Title: Centromere-associated protein E (Cenpe) in Rattus norvegicus

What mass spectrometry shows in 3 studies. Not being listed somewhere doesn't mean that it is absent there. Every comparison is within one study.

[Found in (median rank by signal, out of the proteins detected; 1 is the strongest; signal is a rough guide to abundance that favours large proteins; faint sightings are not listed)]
heart primordium: #1700 of 7200 (1 study)
primitive heart tube: #2000 of 7100 (1 study)
bone marrow mesenchymal stromal cells: #3900 of 7300 (1 study)
INS-1E cells: #6500 of 10000 (1 study)

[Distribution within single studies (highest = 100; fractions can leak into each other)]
fractions of INS-1E cells: nucleus 100, membranes 31, whole 22, cytoplasm 20

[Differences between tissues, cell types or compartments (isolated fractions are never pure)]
Rattus norvegicus INS-1E cells | nucleus vs total lysate | 4.3x higher (n=3)